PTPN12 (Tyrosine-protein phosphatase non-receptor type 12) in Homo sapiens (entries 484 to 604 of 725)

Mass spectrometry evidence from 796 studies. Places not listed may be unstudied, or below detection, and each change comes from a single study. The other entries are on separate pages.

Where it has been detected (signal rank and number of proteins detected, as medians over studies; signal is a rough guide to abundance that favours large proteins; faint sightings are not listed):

- lymphoma cell lines [#5100 of 9100 (1 study)]
- LNCaP AI cells [#4400 of 6700 (1 study)]
- T-ALL cells [#4700 of 7500 (1 study)]
- giant cell tumor of bone cells [#4600 of 7000 (1 study)]
- exocrine pancreas [#4500 of 6700 (1 study)]
- TT cells [#5200 of 8100 (1 study)]
- D283 Med cells [#5900 of 9600 (1 study)]
- hippocampal graft (Homo sapiens with Mus musculus) [#5300 of 7600 (1 study)]
- KYSE-270 cells [#5500 of 8300 (1 study)]
- Flp-In T-REx 293 cells [#5600 of 8300 (1 study)]
- HEK293 Flp-In cells [#5900 of 8400 (1 study)]

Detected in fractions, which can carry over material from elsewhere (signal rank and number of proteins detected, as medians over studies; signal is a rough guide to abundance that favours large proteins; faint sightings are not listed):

- platelets, secretome [#370 of 1900 (1 study)]
- fibroblasts, cytosol [#680 of 6100 (1 study)]
- fibroblasts, cytosol (Homo sapiens with Murine respirovirus) [#700 of 5900 (1 study)]
- naive pluripotent stem cells, chromatin [#1300 of 5600 (1 study)]
- fibroblasts, organelles (Homo sapiens with Murine respirovirus) [#1800 of 6700 (1 study)]
- fibroblasts, organelles [#1800 of 6700 (1 study)]

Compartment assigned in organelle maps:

- cytosol [U2OS cells, SGBS adipocytes, SGBS preadipocytes, THP-1 cells, iNeurons, A549 cells]

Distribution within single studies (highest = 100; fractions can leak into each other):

- thyroid cancer cells 100, kidney cancer cell lines 92, stomach cancer cell lines 69, central nervous system cancer cell lines 66, down to bone cancer cell lines 24
- ABC-1 cells 100, RERF-LC-KJ cells 16
- SUM149PT cells 100, CAL-51 cells 68, BT-20 cells 65, MDA-MB-157 cells 60, down to MCF7 cells 42
- MDA-MB-231 cells 100, SUM185PE cells 99, BT-549 cells 69, MDA-MB-453 cells 68, down to HCC1599 cells 42
- liver sinusoidal endothelial cells 100, Kupffer cells 92, hepatic stellate cells 39
- HT-29 cells 100, induced pluripotent stem cells 98, RKO cells 14
- A-498 cells 100, ECRF24 cells 86, ACHN cells 70, Caki-1 cells 33
- OCI-AML3 cells 100, SKM-1 cells 81, OCI-AML2 cells 65, THP-1 cells 58, down to Kasumi-1 cells 6
- Kasumi-2 cells 100, SUP-B15 cells 94, SEM cells 91, Kasumi-10 cells 82, down to A3 cells 21
- SU.86.86 cells 100, COR-L24 cells 91, TT cells 44, KYSE-270 cells 31
- SK-N-AS cells 100, CAL-33 cells 93, HEK293T cells 39, Jurkat cells 31
- stromal vascular fraction 100, white adipose tissue 78, adipocytes 39
- RPE1 cells 100, U2OS cells 91, HCT116 cells 59, HEK293T cells 28
- SNU-387 cells 100, SNU-182 cells 68, Hep3B cells 65, PH5CH hepatocytes 52, down to Huh7 cells 12
- NCI-H2030 cells 100, NCI-H1975 cells 71, SK-MEL-147 cells 68, SK-MEL-2 cells 56, down to LPS141 cells 37
- PANC-1 cells 100, SW1990 cells 34, HPAC cells 32, AsPC-1 cells 31, down to Panc 10.05 cells 17
- A549 cells 100, U2OS cells 78, GAMG cells 63, K562 cells 24, down to Jurkat cells 2
- SNU-387 cells 100, SNU-182 cells 69, Hep3B cells 66, PH5CH cells 52, down to Huh7 cells 13
- NCI-H23 cells culture medium 100, NCI-H1975 cells culture medium 83, NCI-H1437 cells culture medium 48
- fractions of neural stem cells: cytosol 100, whole 76, nucleus 24
- NOMO-1 cells 100, K562 cells 54, MOLM-16 cells 27
- fractions of MDA-MB-231 cells: small extracellular vesicles 100, motile vesicles 50, blebbisomes 44, large extracellular vesicles 29

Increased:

- dexamethasone (1 µM, 48 h) vs untreated [human A549 lung adenocarcinoma cells]: 2.4-fold (n=4)
- 24 h after induction vs uninduced, both DMSO vehicle [chromatin fraction of human BLaER1 cells]: 2.2-fold (n=3)
- SARS-CoV-2 infection (24 h) vs mock [human Calu-3 cells]: 1.6-fold (n=3)
- tazemetostat vs DMSO, wild-type HIV-1 infection [human CD4+ T cells infected in vitro with wild-type HIV-1]: 2.1-fold (n=6)
- HNF4A DNA-binding domain deletion vs wild type, at day 16 [immature hepatocytes (day 16 of differentiation) derived from human embryonic stem cells]: 1.6-fold (n=4)
- sodium butyrate (0.5 mM, 5 days) vs undifferentiated [human HL-60 clone 15 cells]: 1.5-fold (n=4)
- PSTK knockout vs wild type, both treated with BSO [human HT-1080 cells]: 1.5-fold (n=5)
- TNFα and IL-1β stimulation (14 days) vs unstimulated [small extracellular vesicles from the supernatant of human iPSC-derived astrocytes]: 2-fold (n=5)
- iPSC-derived endothelial cells (day 21) vs undifferentiated iPSCs [human iPSC-derived endothelial cells vs human induced pluripotent stem cells]: 2.2-fold (n=3)
- erdafitinib-resistant vs parental [human JMSU1 bladder cancer cells]: 2-fold (n=3)
- chronic BRAF-inhibitor resistant vs parental, both DMSO-treated [human K029A melanoma cells]: 2.4-fold (n=3)
- PMA vs untreated, in SNORD91A-inactivated cells [human K562 cells with SNORD91A gene inactivated]: 1.5-fold (n=4)
- hepatocellular carcinoma tumor vs adjacent non-tumor tissue [liver tissue from patients with hepatocellular carcinoma]: 2.7-fold (n=124)
- day 15 of differentiation vs day 0, wild type [human LUHMES cells differentiated towards neurons in culture]: 2.1-fold (n=3)
- M1 macrophages vs monocytes [monocyte-derived myeloid cells from healthy human blood donors vs monocytes from healthy human blood donors]: 1.7-fold (n=3)
- M2 macrophages vs monocytes [monocyte-derived myeloid cells from healthy human blood donors vs monocytes from healthy human blood donors]: 1.7-fold (n=3)
- TGF-β1 (10 days) vs untreated [human MCF10A cells]: 1.4-fold (n=2)
- FGF2 (24 h) vs control [human MCF-7 breast cancer cells]: 1.8-fold (n=3)
- FGF4 (24 h) vs control [human MCF-7 breast cancer cells]: 1.8-fold (n=3)
- long-term estrogen-deprived (LTED) vs parental, both serum-starved and unstimulated [human MCF7 breast cancer cells]: 1.9-fold (n=3)
- long-term estrogen deprivation vs parental regular medium [human MCF7 breast cancer cells]: 1.6-fold (n=3)
- CAF-induced MDSC vs immature dendritic cells [monocyte-derived myeloid cells from healthy human blood donors]: 2.4-fold (n=3)
- IGF1 supplementation vs none, day 3 of differentiation [primary human myotubes differentiated in culture from skeletal muscle myoblasts in serum-free medium]: 2-fold (n=4)
- IGF1 supplementation vs none, day 5 of differentiation [primary human myotubes differentiated in culture from skeletal muscle myoblasts in serum-free medium]: 2-fold (n=4)
- IGF1 supplementation vs none, day 7 of differentiation [primary human myotubes differentiated in culture from skeletal muscle myoblasts in serum-free medium]: 1.8-fold (n=4)
- IGF1 supplementation vs none, day 8 of differentiation [primary human myotubes differentiated in culture from skeletal muscle myoblasts in serum-free medium]: 1.7-fold (n=4); this study has 4 more such comparisons
- EZH2 inhibitor vs DMSO [human OCI-Ly7 diffuse large B cell lymphoma cells]: 2.2-fold (n=4)
- PC3 prostate cancer cells vs benign RWPE-1 cells, both in MEM [human PC3 prostate cancer cells vs human RWPE-1 benign prostate epithelial cells]: 1.6-fold (n=3)
- STAU1 knockdown vs control [human RD embryonal rhabdomyosarcoma cells]: 2.1-fold (n=3)
- doxycycline-induced EWSR1-FLI1 knockdown vs untreated [human RD-ES Ewing sarcoma cells with doxycycline-inducible EWSR1-FLI1 shRNA]: 1.9-fold (n=3)
- 48 h after enzymatic dissociation vs undissociated monolayer [human induced pluripotent stem cell-derived retinal pigment epithelium monolayers]: 1.4-fold (n=3)
- differentiated vs undifferentiated, wild type [human SH-SY5Y neuroblastoma cells]: 1.8-fold (n=3)
- 2 days after wounding vs 1 day after wounding [full-thickness skin biopsies from leg wounds of healthy older adults]: 1.4-fold (n=14)
- 7 days after wounding vs 1 day after wounding [full-thickness skin biopsies from leg wounds of healthy older adults]: 1.3-fold (n=14)
- periprosthetic joint infection vs non-infectious arthroplasty failure [sonicate fluid from arthroplasty components removed at revision surgery from people]: 2.7-fold (n=24)
- PMA-differentiated M0 macrophages vs undifferentiated THP-1 monocytes [PMA-differentiated human THP-1 macrophages vs human THP-1 cells]: 1.7-fold (n=3)
- prostratin vs untreated [human U1 promonocytic cells latently infected with HIV-1]: 1.4-fold (n=3)
- reconditioning with whole blood vs decellularized [tissue-engineered human veins]: 2-fold (n=15)

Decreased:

- actinomycin D + nutlin-3a vs untreated [human A549 lung carcinoma cells (lysate)]: 3.2-fold (n=3)
- PRDX6 knockdown vs control siRNA, both with 4 Gy ionizing radiation [human A549 lung carcinoma cells]: 3.4-fold (n=3)
- EBV infection (2 days) vs uninfected [primary B cells isolated from human peripheral blood and cultured]: 1.3-fold (n=3)
- adipogenic differentiation (14 days) vs undifferentiated [human bone marrow-derived mesenchymal stromal cells expanded in culture]: quantified only in MSC (n=5)
- day 25 vs day 0 of differentiation [human cerebral organoids derived from stem cells]: 1.4-fold (n=4)
- day 120 vs day 0 of differentiation [human cerebral organoids derived from stem cells]: 1.5-fold (n=4)
- 48 h after BCR stimulation vs before stimulation [primary chronic lymphocytic leukemia B cells from peripheral blood of patients, cultured ex vivo]: 1.6-fold (n=6)
- 96 h after BCR stimulation vs before stimulation [primary chronic lymphocytic leukemia B cells from peripheral blood of patients, cultured ex vivo]: 2.3-fold (n=6)
- cortical organoids (IDMA medium) vs undifferentiated iPSCs [10-week cortical organoids differentiated from human induced pluripotent stem cells vs human induced pluripotent stem cells (UCLiOO017-A-1 line)]: 8.6-fold (n=3)
- FBL knockdown vs scrambled control, 96 h [cultured human cells]: 1.4-fold (n=3)
- BRG1 knockout after 8 months vs early time point [human HCT116 colorectal cancer cells]: 1.5-fold (n=2)
- MG132 vs DMSO in complete medium [human HEK293T cells]: 1.7-fold (n=4)
- MG132 vs DMSO in cysteine-free medium [human HEK293T cells]: 1.9-fold (n=4)
- day 12 of hepatogenic differentiation vs day 0 undifferentiated [human induced pluripotent stem cells undergoing hepatogenic differentiation]: 3-fold (n=4)
- induced hepatocytes vs iPSCs, both control [induced hepatocytes differentiated from human iPSCs in culture vs human induced pluripotent stem cells]: 2.4-fold (n=5)
- Ngn2-induced neurons (18 days) vs hiPSCs [human hiPSC-derived Ngn2-induced neurons vs human hiPSCs]: 1.9-fold (n=2)
- day 1 vs day 0 of neuronal differentiation [H9 human embryonic stem cells differentiating into induced neurons by NGN2 induction]: 1.3-fold (n=2)
- day 2 vs day 0 of neuronal differentiation [H9 human embryonic stem cells differentiating into induced neurons by NGN2 induction]: 1.9-fold (n=2)
- day 4 vs day 0 of neuronal differentiation [H9 human embryonic stem cells differentiating into induced neurons by NGN2 induction]: 2.3-fold (n=2)
- day 6 vs day 0 of neuronal differentiation [H9 human embryonic stem cells differentiating into induced neurons by NGN2 induction]: 1.8-fold (n=2); this study has 3 more such comparisons
- day 40 neurons vs undifferentiated iPSCs [human iPSC-derived NGN2-induced glial-free excitatory neurons (igNeurons) differentiated from iPSCs]: 1.9-fold (n=3)
- day 7 of neuronal induction vs undifferentiated iPSCs [human iPSC-derived cells carrying doxycycline-inducible NGN2, cultured feeder-free]: 2.1-fold (n=3)
- day 14 of neuronal induction vs undifferentiated iPSCs [human iPSC-derived cells carrying doxycycline-inducible NGN2, cultured feeder-free]: 2-fold (n=3)
- day 3 of neuronal differentiation vs undifferentiated iPSCs [human KOLF2.1J iPSCs differentiated into neurons in culture]: 2.1-fold (n=5)
- day 7 of neuronal differentiation vs undifferentiated iPSCs [human KOLF2.1J iPSCs differentiated into neurons in culture]: 2.4-fold (n=5)
- day 10 of neuronal differentiation vs undifferentiated iPSCs [human KOLF2.1J iPSCs differentiated into neurons in culture]: 2.2-fold (n=5)
- day 14 of neuronal differentiation vs undifferentiated iPSCs [human KOLF2.1J iPSCs differentiated into neurons in culture]: 2.1-fold (n=5); this study has 2 more such comparisons
- day 3 vs day 0 of doxycycline-induced NGN3 differentiation [human NGN3-inducible iPSC-derived neurons (NGN3m line) differentiated in culture]: 1.9-fold (n=3)
- day 5 vs day 0 of doxycycline-induced NGN3 differentiation [human NGN3-inducible iPSC-derived neurons (NGN3m line) differentiated in culture]: 2.1-fold (n=3)
- day 7 of differentiation vs day 0 iPSCs [human Ff-I01 iPSCs differentiated into hepatocyte-like cells in 2D culture]: 1.5-fold (n=3)
- day 9 of differentiation vs day 0 iPSCs [human Ff-I01 iPSCs differentiated into hepatocyte-like cells in 2D culture]: 1.6-fold (n=3)
- day 11 of differentiation vs day 0 iPSCs [human Ff-I01 iPSCs differentiated into hepatocyte-like cells in 2D culture]: 1.8-fold (n=3)
- day 13 of differentiation vs day 0 iPSCs [human Ff-I01 iPSCs differentiated into hepatocyte-like cells in 2D culture]: 2.1-fold (n=3); this study has 2 more such comparisons
- basal-out suspension culture vs Matrigel culture, both in differentiation medium for 6 days [human jejunal enteroids derived from adult stem cells]: 2.3-fold (n=4)
- differentiation day 2 (48 h) vs proliferating myoblasts (day -1) [immortalized human KM155C25 skeletal muscle satellite cells]: 1.4-fold (n=3)
- differentiation day 3 (72 h) vs proliferating myoblasts (day -1) [immortalized human KM155C25 skeletal muscle satellite cells]: 1.5-fold (n=3)
- differentiation day 4 (96 h) vs proliferating myoblasts (day -1) [immortalized human KM155C25 skeletal muscle satellite cells]: 1.6-fold (n=3)
- cisplatin-resistant vs cisplatin-sensitive [human MDA-MB-231 triple-negative breast cancer cells]: 1.6-fold (n=3)
- sotorasib (3 days) vs DMSO [human pancreatic ductal adenocarcinoma cells]: 1.7-fold (n=3)
- sotorasib (5 days) vs DMSO [human pancreatic ductal adenocarcinoma cells]: 1.7-fold (n=3)
- 5 uM brequinar (24 h) vs DMSO [human PaTu-8902 pancreatic cancer cells]: 1.4-fold (n=3)
- 500 nM brequinar (7 days) vs DMSO [human PaTu-8902 pancreatic cancer cells]: 1.4-fold (n=3)
- 5 uM brequinar (7 days) vs DMSO [human PaTu-8902 pancreatic cancer cells]: 1.3-fold (n=3)